**Bos taurus MAP4 (Microtubule-associated protein 4) [P36225]**

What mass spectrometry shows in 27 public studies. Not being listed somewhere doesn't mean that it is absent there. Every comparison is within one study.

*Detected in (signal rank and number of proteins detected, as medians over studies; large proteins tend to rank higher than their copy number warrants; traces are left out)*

• MDBK cells (Bos taurus with Caprine alphaherpesvirus 1) | #28 of 3100 (1 study)
• MDBK cells | #32 of 3100 (1 study)
• testis | #47 of 4400 (1 study)
• arcuate nucleus | #59 of 4300 (1 study)
• endometrial epithelial cells | #84 of 1700 (1 study)
• blastocyst | #120 of 2200 (2 studies, 25 to 210)
• rumen epithelium | #160 of 3000 (1 study)
• anterior pituitary | #220 of 3800 (1 study)
• corpus luteum | #200 of 1700 (1 study)
• 4-6 cell embryo | #220 of 1600 (1 study)
• kidney | #480 of 5200 (1 study)
• granulosa cells | #430 of 4100 (1 study)
• 8-12 cell embryo | #330 of 1600 (1 study)
• cumulus cells | #500 of 2100 (1 study)
• vitreous humor | #450 of 1200 (1 study)
• skeletal muscle | #410 of 940 (1 study)
• cerebral cortex | #530 of 1200 (1 study)
• embryo | #650 of 1700 (1 study)
• oocytes | #470 of 700 (2 studies, 390 to 550)
• myoblasts | #1800 of 4800 (1 study)

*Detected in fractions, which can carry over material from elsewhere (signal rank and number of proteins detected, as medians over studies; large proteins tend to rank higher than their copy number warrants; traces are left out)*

• lens cortex, insoluble fraction | #68 of 1200 (1 study)
• lens cortex, soluble fraction | #120 of 710 (1 study)
• rod outer segments, membranes | #290 of 2900 (1 study)
• uterine fluid, extracellular vesicles | #280 of 1600 (2 studies, 91 to 460)
• oviduct, decellularized extracellular matrix | #360 of 2500 (1 study)
• endometrium, decellularized extracellular matrix | #350 of 1900 (1 study)
• ovarian medulla, decellularized extracellular matrix | #400 of 2200 (1 study)
• ovarian cortex, decellularized extracellular matrix | #380 of 1900 (1 study)
• heart, mitochondria | #780 of 3500 (1 study)

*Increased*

• TNFα/IL-6/sIL-6R cytokines vs untreated, in culture medium of knee articular cartilage explants from 1-2-week-old calves: 2.4× (n=3)
• blastocyst vs 8-12 cell stage, in pools of 4 in vivo-developed embryos from Holstein donor cows: 3× (n=4)
• conventional differentiation medium vs undifferentiated myoblasts in myoblast medium, in primary bovine myoblast lines derived from skeletal muscle and expanded in culture: 1.6× (n=2)

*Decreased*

• heat inactivation after EV depletion vs no heat inactivation, in small extracellular vesicles isolated by ultracentrifugation from foetal bovine serum: 2.1× (n=3)

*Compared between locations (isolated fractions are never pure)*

• outer cortex region 1 vs outer cortex region 2, in soluble fraction of lens cortex fiber cells from bovine lenses: 2.1× higher (n=4)
• outer cortex region 2 vs inner cortex, in insoluble fraction of lens cortex fiber cells from bovine lenses: 2.8× higher (n=4)
• outer cortex region 2 vs inner cortex, in soluble fraction of lens cortex fiber cells from bovine lenses: 2.9× higher (n=4)